== MMP0916 (PRC domain-containing protein) in Methanococcus maripaludis ==

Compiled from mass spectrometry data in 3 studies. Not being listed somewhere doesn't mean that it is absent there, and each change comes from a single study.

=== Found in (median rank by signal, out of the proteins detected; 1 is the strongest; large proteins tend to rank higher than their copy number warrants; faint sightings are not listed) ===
- cultured cells  no. 220 of 730 (3 studies, 64 to 330)

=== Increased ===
- HR2 coculture sample 300 vs ancestral coculture [syntrophic coculture of Methanococcus maripaludis and Desulfovibrio vulgaris]: 16× (n=5)
- HR2 coculture sample 1000 vs ancestral coculture [syntrophic coculture of Methanococcus maripaludis and Desulfovibrio vulgaris]: 11× (n=5)